## AP2B1 – AP-2 complex subunit beta in Bos taurus

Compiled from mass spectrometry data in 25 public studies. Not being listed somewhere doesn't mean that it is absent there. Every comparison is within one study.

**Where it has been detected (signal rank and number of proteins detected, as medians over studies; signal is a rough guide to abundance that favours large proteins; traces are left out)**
- arcuate nucleus — #88 of 4300 (1 study)
- cerebral cortex — #80 of 1200 (1 study)
- anterior pituitary — #250 of 3800 (1 study)
- rumen epithelium — #240 of 3000 (1 study)
- 8-12 cell embryo — #260 of 1600 (1 study)
- endometrial epithelial cells — #280 of 1700 (1 study)
- corpus luteum — #300 of 1700 (1 study)
- MDBK cells — #410 of 3100 (1 study)
- MDBK cells (Bos taurus with Caprine alphaherpesvirus 1) — #420 of 3100 (1 study)
- oocytes — #230 of 840 (1 study)
- myoblasts — #580 of 4800 (1 study)
- 4-6 cell embryo — #340 of 1600 (1 study)
- granulosa cells — #540 of 4100 (1 study)
- kidney — #620 of 5200 (1 study)
- embryo — #380 of 1700 (1 study)
- blastocyst — #450 of 2200 (2 studies, 420 to 490)
- cumulus cells — #620 of 2100 (1 study)
- milk somatic cells — #580 of 1500 (1 study)
- testis — #1000 of 4400 (1 study)
- submandibular gland — #1200 of 3100 (1 study)
- soft palate epithelial cells (Bos taurus with Foot-and-mouth disease virus) — #1400 of 2400 (1 study)
- sperm — #1700 of 2500 (1 study)

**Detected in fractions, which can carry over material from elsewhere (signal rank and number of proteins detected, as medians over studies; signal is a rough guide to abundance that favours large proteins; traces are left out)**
- uterine fluid, extracellular vesicles — #210 of 1600 (2 studies, 180 to 240)
- rod outer segments, membranes — #400 of 2900 (1 study)
- oviduct, decellularized extracellular matrix — #730 of 2500 (1 study)

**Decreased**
- small extracellular vesicles isolated by ultracentrifugation from foetal bovine serum | heat inactivation after EV depletion vs no heat inactivation | 1.8× (n=3)
- small extracellular vesicles isolated by ultracentrifugation from foetal bovine serum | heat inactivation after EV depletion vs heat inactivation before EV depletion | 1.7× (n=3)